Ras homolog family member G (RHOG) in Chlorocebus sabaeus [A0A0D9QW62]

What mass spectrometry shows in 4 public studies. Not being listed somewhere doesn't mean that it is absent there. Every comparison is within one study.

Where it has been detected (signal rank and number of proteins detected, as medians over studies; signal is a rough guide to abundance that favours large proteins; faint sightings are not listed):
- COS-7 cells	no. 1100 of 7900 (1 study)
- Vero E6 cells	no. 2300 of 5100 (2 studies, 2200 to 2400)
- Vero E6 cells (Chlorocebus sabaeus with Severe acute respiratory syndrome coronavirus 2)	no. 2200 of 4400 (3 studies, 1400 to 2600)